# Cricetulus griseus U4/U6 small nuclear ribonucleoprotein Prp3 (Prpf3)

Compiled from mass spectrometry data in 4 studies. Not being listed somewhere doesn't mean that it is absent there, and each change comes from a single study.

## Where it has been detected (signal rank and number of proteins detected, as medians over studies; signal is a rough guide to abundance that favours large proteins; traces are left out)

- CHO-K1GS cells  #700 of 4700 (1 study)
- CHO-K1 cells  #1000 of 4400 (3 studies, 900 to 1800)
- CHO cells  #620 of 1100 (1 study)